LOC123112174 (Aminotransferase class I/classII domain-containing protein) in Triticum aestivum

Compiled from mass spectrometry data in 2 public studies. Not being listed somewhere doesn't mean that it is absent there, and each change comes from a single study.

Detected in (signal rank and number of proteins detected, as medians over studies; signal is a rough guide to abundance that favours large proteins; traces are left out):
leaf	#400 of 4100 (1 study)
wheat flour	#440 of 1900 (1 study)
sourdough bread (microbial community with Triticum aestivum)	#880 of 1800 (1 study)
yeast bread (Triticum aestivum with Saccharomyces cerevisiae)	#940 of 1400 (1 study)